**dnajc1 (DnaJ homolog subfamily C member 1), Danio rerio**

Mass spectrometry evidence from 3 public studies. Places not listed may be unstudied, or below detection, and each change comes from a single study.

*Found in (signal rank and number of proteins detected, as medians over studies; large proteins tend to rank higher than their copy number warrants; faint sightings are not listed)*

larval trunk; rank 1600 of 5700 (1 study)
liver; rank 3500 of 5200 (1 study)
PAC2 cells; rank 4000 of 6400 (1 study)

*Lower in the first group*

day 18 (early stationary phase) vs day 7 (mid-exponential phase) — zebrafish PAC2 embryonic cell line cultured cells — 1.8× (n=3)